STAT5B – Signal transducer and activator of transcription in Equus caballus

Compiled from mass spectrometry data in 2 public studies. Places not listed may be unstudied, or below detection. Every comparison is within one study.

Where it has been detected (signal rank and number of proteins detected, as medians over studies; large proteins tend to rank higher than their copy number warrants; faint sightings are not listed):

- deep digital flexor tendon; rank 1500 of 3900 (1 study)
- superficial digital flexor tendon; rank 1600 of 4600 (1 study)
- common digital extensor tendon; rank 1600 of 3800 (1 study)
- right atrium; rank 3200 of 4800 (1 study)